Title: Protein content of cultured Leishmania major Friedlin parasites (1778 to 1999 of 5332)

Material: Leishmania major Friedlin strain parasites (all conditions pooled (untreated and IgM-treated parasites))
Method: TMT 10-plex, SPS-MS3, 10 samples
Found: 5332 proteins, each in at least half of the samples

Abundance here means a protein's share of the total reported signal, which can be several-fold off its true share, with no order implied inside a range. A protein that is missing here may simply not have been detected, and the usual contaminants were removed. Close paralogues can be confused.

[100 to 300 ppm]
gene	name
LmjF.02.0660	Nop14-like family, putative
LmjF.03.0630	hypothetical protein, conserved
LmjF.03.0640	hypothetical protein, conserved
LmjF.03.0750	TatD related DNase, putative
LmjF.03.0960	hypothetical protein, conserved
LmjF.05.0050	hypothetical protein, conserved
LmjF.05.0370	hypothetical protein, conserved
LmjF.05.0520	nuclear receptor binding factor-like protein
LmjF.05.1070	Legume-like lectin family, putative
LmjF.06.1270	coproporphyrinogen III oxidase
LmjF.07.0080	Golgi/lysosome glycoprotein 1, putative
LmjF.07.0615	hypothetical protein, conserved
LmjF.07.0850	ubiquitin-conjugating enzyme E2, putative
LmjF.08.0430	hypothetical protein, conserved
LmjF.08.0470	small ubiquitin protein, putative
LmjF.09.0530	leucine-rich repeat protein, putative
LmjF.09.0940	translation-associated element 2, putative
LmjF.10.0800	hypothetical protein, conserved
LmjF.10.0960	hypothetical protein, conserved
LmjF.10.1040	Domain of Unknown Function (DUF1042), putative
LmjF.10.1280	Protein of unknown function (DUF1861), putative
LmjF.12.0730	surface antigen protein 2, putative
LmjF.13.0220	ras-related protein RAB5B, putative
LmjF.13.0780	CMGC/MAPK protein kinase, putative
LmjF.13.1130	Uncharacterised ACR, YagE family COG1723, putative
LmjF.14.0440	pyridine nucleotide-disulphide oxidoreductase, putative
LmjF.14.0680	fatty acid elongase, putative
LmjF.14.1330	DnaJ domain containing protein, putative
LmjF.15.0130	ATP-dependent RNA helicase, putative
LmjF.15.0380	60S acidic ribosomal protein, putative
LmjF.15.0510	ecotin, putative
LmjF.15.0580	signal peptidase subunit, putative
LmjF.15.0780	hypothetical protein, conserved
LmjF.15.0990	succinate dehydrogenase, putative
LmjF.15.1310	MGT1 magnesium transporter
LmjF.16.1140	WW domain containing protein, putative
LmjF.17.1240	hypothetical protein, conserved
LmjF.18.0680	citrate synthase, putative
LmjF.18.1010	Outer arm dynein light chain 7
LmjF.19.0690	Flagellum attachment zone protein 7
LmjF.20.0300	leucine-rich repeat-containing protein
LmjF.20.0510	SSU ribosomal protein, mitochondrial, putative
LmjF.20.0540	RWD domain-containing protein
LmjF.21.1270	hypothetical protein, conserved
LmjF.21.1320	hypothetical protein, conserved
LmjF.21.1360	hypothetical protein, conserved
LmjF.21.1470	hypothetical protein, conserved
LmjF.21.1565	NIMA-related kinase, putative
LmjF.22.0380	Nucleoporin NUP132
LmjF.22.1110	Cytoplasmic dynein 1 heavy chain (DYNC1H1), putative
LmjF.23.0190	hypothetical protein, conserved
LmjF.23.0570	MYCBP-associated protein family, putative
LmjF.24.2250	fatty-acid desaturase, putative
LmjF.24.2320	mitogen-activated protein kinase kinase 4, putative
LmjF.26.0030	pyridoxal phosphate containing glycine decarboxylase, putative
LmjF.26.0770	hypothetical protein, unknown function
LmjF.26.0870	ISWI complex protein
LmjF.26.2640	hypothetical protein, conserved
LmjF.27.0290	acyl carrier protein, mitochondrial, putative
LmjF.28.1060	hypothetical protein, conserved
LmjF.28.2080	DEAD-box ATP-dependent RNA helicase, mitochondrial
LmjF.28.2110	Cullin family/Cullin protein neddylation domain containing protein, putative
LmjF.29.1110	hypothetical protein, conserved
LmjF.29.2120	VIT family, putative
LmjF.29.2870	hypothetical protein, conserved
LmjF.30.3110	S-adenosylmethionine decarboxylase
LmjF.30.3220	hypothetical protein, conserved
LmjF.30.3420	T-complex protein 11, putative
LmjF.31.0110	intergrin alpha chain protein, putative
LmjF.31.1610	diphthine synthase-like protein
LmjF.31.2310	3-nucleotidase/nuclease precursor, putative
LmjF.31.2460	lipase, putative
LmjF.31.2740	Endoplasmic Reticulum-Golgi Intermediate Compartment (ERGIC)/Endoplasmic reticulum vesicle transporter, putative
LmjF.32.0150	Utp14 protein, putative
LmjF.32.1130	hypothetical protein, conserved
LmjF.32.1760	hypothetical protein, conserved
LmjF.32.1850	Chaperonin HSP60, mitochondrial
LmjF.32.2920	hypothetical protein, conserved
LmjF.32.3390	hypothetical protein, conserved
LmjF.32.3930	SPRY domain/HECT-domain (ubiquitin-transferase), putative
LmjF.32.3990	GIPL galf transferase, putative
LmjF.33.0110	hypothetical protein, conserved
LmjF.33.0410	DNA mismatch repair protein MSH2, putative
LmjF.33.0970	hypothetical protein, conserved
LmjF.33.1140	hypothetical protein, conserved
LmjF.33.1250	mitochondrial RNA binding protein, putative
LmjF.33.1890	hypothetical protein, conserved
LmjF.33.2240	hypothetical protein, conserved
LmjF.33.2270	hypothetical protein, conserved
LmjF.34.0160	mitochondrial malate dehydrogenase
LmjF.34.0410	hypothetical protein, conserved
LmjF.34.1040	uracil phosphoribosyltransferase, putative
LmjF.34.2125	ubiquitin-like protein
LmjF.34.2290	twinfilin
LmjF.35.1370	Iron-binding zinc finger CDGSH type, putative
LmjF.35.1730	casein kinase II, putative
LmjF.35.3940	Chromosome passenger complex (CPC) protein INCENP N terminal, putative
LmjF.35.3980	4E-interacting protein, putative
LmjF.35.4150	elongation factor 1-alpha, putative
LmjF.35.4350	PGAP1-like protein, putative
LmjF.35.4390	
LmjF.35.5310	ribosome-interacting GTPase 2, putative
LmjF.36.0550	cdc2-related kinase 3
LmjF.36.1040	Flagellar C1a complex subunit C1a-32, putative
LmjF.36.1130	hypothetical protein, unknown function
LmjF.36.1430	translation elongation factor 1-beta, putative
LmjF.36.1570	hypothetical protein, conserved
LmjF.36.1750	hypothetical protein, conserved
LmjF.36.1940	inosine-guanosine transporter
LmjF.36.2770	hypothetical protein, conserved
LmjF.36.2840	Flagellar Member 2
LmjF.36.3040	pre-mRNA branch site protein p14, putative
LmjF.36.4920	hypothetical protein, conserved
LmjF.36.5080	hypothetical protein, conserved
LmjF.36.6320	Phosphatidylinositol 3-kinase tor1
LmjF.36.6330	hypothetical protein, conserved

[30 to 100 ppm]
gene	protein
LmjF.03.0150	hypothetical protein, conserved
LmjF.03.0220	hypothetical protein, conserved
LmjF.05.0650	hypothetical protein, conserved
LmjF.06.0490	hypothetical protein, conserved
LmjF.07.0460	acyl-CoA dehydrogenase, mitochondrial precursor, putative
LmjF.08.0640	Amastin surface glycoprotein, putative
LmjF.08.1000	AAA domain (dynein-related subfamily)/von Willebrand factor type A domain containing protein, putative
LmjF.09.0750	acyl-CoA binding protein, putative
LmjF.10.0945	Archaic translocase of outer membrane 12 kDa subunit, putative
LmjF.10.0950	translation initiation factor eIF-2B subunit beta, putative
LmjF.11.0740	hypothetical protein, conserved
LmjF.12.0510	WW domain containing protein, putative
LmjF.12.0765	surface antigen protein 2, putative
LmjF.14.0410	Protein of unknown function (DUF1253), putative
LmjF.14.0705	fatty acid elongase, putative
LmjF.14.0880	hypothetical protein, conserved
LmjF.16.0160	50S ribosomal protein L17, putative
LmjF.16.0380	tubulin tyrosine ligase, putative
LmjF.16.0690	eukaryotic translation initiation factor eIF2A, putative
LmjF.16.1250	hypothetical protein, conserved
LmjF.16.1380	ADP-ribosylation factor-like, putative
LmjF.16.1460	kinesin, putative
LmjF.17.0150	hypothetical protein, conserved
LmjF.18.0220	RNA-binding protein 29, putative
LmjF.18.0780	DNA-directed RNA polymerase II/III subunit, putative
LmjF.18.1500	hypothetical protein, conserved
LmjF.19.0220	polyprenyl synthase, putative
LmjF.19.1280	SPFH domain / Band 7 family, putative
LmjF.20.1120	phosphatidylinositol 3-kinase, putative
LmjF.20.1550	amidohydrolase, putative
LmjF.21.0310	hypothetical protein, conserved
LmjF.21.0470	vacuolar sorting-associated-like protein
LmjF.22.0320	SEP domain containing protein, putative
LmjF.22.0980	F-box and WD40 domain containing protein
LmjF.22.1190	ChaC-like protein, putative
LmjF.24.2230	Heme Response-1 protein, putative
LmjF.25.0010	beta galactofuranosyl transferase
LmjF.25.0590	hypothetical protein, conserved
LmjF.25.1445	Present in the outer mitochondrial membrane proteome 23
LmjF.26.0430	nucleotide binding protein-like protein
LmjF.26.1190	hypothetical protein, conserved
LmjF.26.2030	hypothetical protein, conserved
LmjF.26.2240	kynureninase, putative
LmjF.26.2250	hypothetical protein, conserved
LmjF.26.2520	chaperone protein DnaJ, putative
LmjF.27.0520	radial spoke protein 3, putative
LmjF.27.0840	hypothetical protein, conserved
LmjF.28.0040	hypothetical protein, conserved
LmjF.28.0050	nexin-dynein regulatory complex 2
LmjF.28.0470	hypothetical protein, conserved
LmjF.28.1570	hydrolase, alpha/beta fold family, putative
LmjF.29.1140	tryparedoxin-like protein
LmjF.29.2590	hypothetical protein, conserved
LmjF.29.2640	hypothetical protein, conserved
LmjF.30.0450	Eukaryotic translation initiation factor 4E-4
LmjF.30.0620	ribosome biogenesis regulatory protein (RRS1), putative
LmjF.30.1205	small nuclear ribonucleoprotein polypeptide e, putative
LmjF.30.1690	hypothetical protein, conserved
LmjF.30.2660	hypothetical protein, conserved
LmjF.31.0780	c2 domain protein, putative
LmjF.31.1260	Microtubule-binding stalk of dynein motor, putative
LmjF.31.1380	hypothetical protein, unknown function
LmjF.31.1390	hypothetical protein, unknown function
LmjF.31.2370	hypothetical protein, conserved
LmjF.31.3040	hypothetical protein, conserved
LmjF.32.1720	DNA polymerase alpha/epsilon subunit B, putative
LmjF.32.1960	1-acyl-sn-glycerol-3-phosphateacyltransferase-like protein, putative
LmjF.32.2220	hypothetical protein, unknown function
LmjF.32.3050	Ras family, putative
LmjF.32.3080	ATP-binding cassette protein subfamily B, member 3, putative
LmjF.32.3650	3-hydroxyisobutyryl-coenzyme a hydrolase-like protein
LmjF.33.0550	hypothetical protein, conserved
LmjF.33.1170	hypothetical protein, conserved
LmjF.33.1680	thiamine biosynthesis-like protein
LmjF.33.2130	hypothetical protein, conserved
LmjF.33.2380	Golgi reassembly stacking protein (GRASP homologue), putative
LmjF.34.0120	adenylate kinase 2
LmjF.34.0560	hypothetical protein, conserved
LmjF.34.0900	ubiquitin-conjugating enzyme E2, putative
LmjF.34.1330	BCS1 N terminal/ATPase family associated with various cellular activities (AAA), putative
LmjF.34.3970	AP-1 adapter complex gamma subunit, putative
LmjF.34.4520	proteasome beta 7 subunit, putative
LmjF.35.0610	hypothetical protein, conserved
LmjF.35.1350	Iron-sulfur assembly protein 2, putative
LmjF.35.2480	Nop53 (60S ribosomal biogenesis), putative
LmjF.35.2570	hypothetical protein, conserved
LmjF.35.3690	Peroxisomal biogenesis factor 11 (PEX11), putative
LmjF.35.4850	proteasome alpha 1 subunit, putative
LmjF.36.0360	Integral membrane protein DUF106, putative
LmjF.36.0460	vacuolar protein sorting-associated protein 45, putative
LmjF.36.0490	zinc-finger of a C2HC-type, putative
LmjF.36.0535	U2 small nuclear ribonucleoprotein 16.5K, putative
LmjF.36.1060	ISWI complex protein
LmjF.36.1840	DEAD box RNA helicase, putative
LmjF.36.1880	CBF/Mak21 family, putative
LmjF.36.2160	dynein light chain, putative
LmjF.36.2690	hypothetical protein, conserved
LmjF.36.3310	actin-like protein, putative
LmjF.36.3620	EF-hand domain pair, putative
LmjF.36.4580	hypothetical protein, conserved
LmjF.36.4820	WD domain, G-beta repeat, putative
LmjF.36.5260	Adaptor protein complex AP-3 subunit beta-3
LmjF.36.5750	pseudouridine synthase TruD, putative
LmjF.36.5780	Gcd10p family, putative
LmjF.36.6640	hypothetical protein, conserved
LmjF.36.6870	EVE domain containing protein, putative